Title: Sesamin

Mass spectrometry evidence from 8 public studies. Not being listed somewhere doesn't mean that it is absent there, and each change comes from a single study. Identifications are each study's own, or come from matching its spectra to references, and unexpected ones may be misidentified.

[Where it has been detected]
  plant tissue (Cinnamomum camphora) — 1 study
  mother bulb (Corydalis yanhusuo) — 1 study
  son bulb (Corydalis yanhusuo) — 1 study
  plant extract (Euphorbiaceae) — 1 study
  feces (Homo sapiens) — 1 study
  plant extract (Piper fimbriulatum) — 1 study
  spicy raw tuna (Thunnus) — 1 study
  bun (Triticum aestivum) — 1 study
  salad dressing (food metagenome) — 1 study